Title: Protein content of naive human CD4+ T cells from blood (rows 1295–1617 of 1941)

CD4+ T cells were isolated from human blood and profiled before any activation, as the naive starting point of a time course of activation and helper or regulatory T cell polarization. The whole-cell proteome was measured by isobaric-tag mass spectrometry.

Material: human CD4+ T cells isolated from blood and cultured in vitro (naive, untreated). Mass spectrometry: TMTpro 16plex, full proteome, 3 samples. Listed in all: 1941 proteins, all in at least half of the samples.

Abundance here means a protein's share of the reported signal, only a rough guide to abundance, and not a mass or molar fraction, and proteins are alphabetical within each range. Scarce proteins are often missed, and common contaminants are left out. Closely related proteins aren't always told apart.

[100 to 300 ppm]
* BIN2
* CASP3
* PAFAH1B3
* RNASET2
* SNX5

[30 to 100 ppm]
* AASDHPPT
* ABRACL
* ACAP1
* ACOT13
* ACOT2
* ADGRE5
* ADK
* AFG2A
* AGPS
* ANP32E
* ANXA4
* AP3S1
* ARF4
* ARHGAP15
* ARHGEF6
* ARL8A
* ASF1B
* ATP5MG
* ATP5MJ
* ATP5MK
* ATP6V1B2
* ATP6V1E1
* BAX
* BCAS2
* BCAT1
* BLMH
* BOLA2
* BOP1
* BRD4
* BRI3BP
* BSG
* BUB1
* BZW2
* C11orf98
* C1QBP
* CAB39
* CAMK2G
* CAMK4
* CAPG
* CARHSP1
* CARM1
* CARS1
* CAST
* CAT
* CBX1
* CD4
* CD48
* CFAP20
* CHCHD2P9
* CHMP1A
* CHMP2A
* CHTOP
* CIAPIN1
* CMPK1
* CNBP
* CNP
* CNPY2
* COA3
* COMT
* COPE
* CPSF3
* CREB1
* CRYZ
* CSNK2A1
* CTBP1
* CUL4A
* CUL4B
* CUTA
* CWC15
* CYB5B
* CYFIP1
* CYFIP2
* CYP51A1
* DAP3
* DCTN1
* DDX27
* DDX50
* DENR
* DHCR7
* DHFR
* DHRS7
* DIABLO
* DNAJB11
* DNPH1
* DNTTIP2
* DPF2
* DYNC1LI1
* DYNLL1
* ECHDC1
* EDC3
* EEF1E1
* EHD1
* EIF2A
* EIF3M
* ELAC2
* ELOB
* ELOC
* EMG1
* EPB41L2
* ERAP1
* ESYT2
* EXOSC1
* EXOSC6
* FAH
* FAM136A
* FAM98B
* FAU
* FKBP1A
* FLOT2
* FN3KRP
* FOXK1
* FRG1
* FYB1
* GALK1
* GET3
* GNG5
* GOSR2
* GTPBP4
* HAT1
* HBS1L
* HEXIM1
* HIBCH
* HLA-E
* HM13
* HMCN1
* HMGCL
* HYPK
* IDH3B
* IFI35
* IRF2BP2
* IST1
* IVD
* JAK3
* JUNB
* KCNAB2
* KIF2C
* KLC1
* KPNA4
* KPNA6
* LETM1
* LGALS3
* LGALS8
* LMAN2
* LSM8
* LTV1
* M6PR
* MAD2L1
* MANF
* MAP7D1
* MAT2B
* MCMBP
* MCTS1
* MESD
* MOGS
* MRE11
* MRPS2
* MRPS30
* MRTO4
* MTA1
* MTAP
* MTCH2
* MYDGF
* NAA50
* NAPA
* NCAPG
* NCBP1
* NDUFA10
* NDUFA9
* NDUFB10
* NDUFB6
* NDUFB8
* NDUFS6
* NDUFS8
* NECAP2
* NEDD8
* NFATC2
* NHP2
* NIBAN1
* NIPSNAP2
* NIT2
* NMT1
* NOB1
* NOL6
* NOP16
* NPC2
* NUDCD2
* NUFIP2
* NUP133
* NUP155
* NUP205
* NUP214
* NUP35
* NUP50
* NUP58
* NUP62
* NUP98
* OCIAD2
* OPA1
* OSBP
* OSTF1
* OXSR1
* PALM2AKAP2
* PAPSS1
* PBDC1
* PDCD11
* PDCD6
* PFDN4
* PGRMC1
* PITPNB
* PLPBP
* PLRG1
* PMM2
* PNPT1
* POLR1E
* POLR2C
* PPIE
* PPP1R12A
* PPP1R2
* PPP4R2
* PQBP1
* PREP
* PRKAR2A
* PRP4K
* PRPF4
* PRRC2A
* PSMB5
* PSMB7
* PSMD10
* PSMG1
* PTCD3
* PTRH2
* PUM3
* PWP2
* PYCARD
* RAB18
* RAB21
* RAB5A
* RAD21
* RALA
* RAP1GDS1
* RAP2C
* RBIS
* RBM10
* RBM12
* RBM4
* RFC3
* RFC5
* RNASEH2A
* RNPS1
* RPL27A
* RPN2
* RRS1
* RSL24D1
* RTCA
* SAR1A
* SCP2
* SDF2L1
* SEC11A
* SEC23A
* SEC62
* SELL
* SELPLG
* SEPHS1
* SGTA
* SHMT1
* SKIC8
* SLC1A4
* SLC1A5
* SLC2A1
* SLC38A2
* SLC7A5
* SMARCA2
* SMARCE1
* SNX1
* SNX3
* SP3
* SQSTM1
* SRPRB
* SRSF11
* STAG2
* STK39
* STT3A
* SUPT5H
* TBC1D15
* TBL1XR1
* TIAL1
* TIMM50
* TM9SF2
* TMED4
* TOMM34
* TOMM40
* TRMT112
* TSFM
* TUBG1
* TXNDC12
* U2SURP
* UBA3
* UBE2K
* UBL4A
* UBQLN2
* UCHL3
* UFL1
* UGGT1
* UHRF1
* USP10
* USP39
* VAMP2
* VAPB
* VCL
* VPS26A
* WDR12
* XAB2
* YBX1
* YBX3
* YTHDC1
* ZC3H11A
* ZC3H15
* ZC3H4